# Cupriavidus metallidurans rplE – Large ribosomal subunit protein uL5 [Q1LI49]

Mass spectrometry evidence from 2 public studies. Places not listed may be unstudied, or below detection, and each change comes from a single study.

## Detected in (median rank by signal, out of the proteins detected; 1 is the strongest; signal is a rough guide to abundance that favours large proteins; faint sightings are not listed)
- cultured cells [#200 of 1900 (2 studies, 57 to 350)]

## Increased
- copper ions (3 days) vs untreated, in Cupriavidus metallidurans CH34 cells in mineral water: 2.3× (n=3)
- copper ions (4 days) vs untreated, in Cupriavidus metallidurans CH34 cells in mineral water: 4.1× (n=3)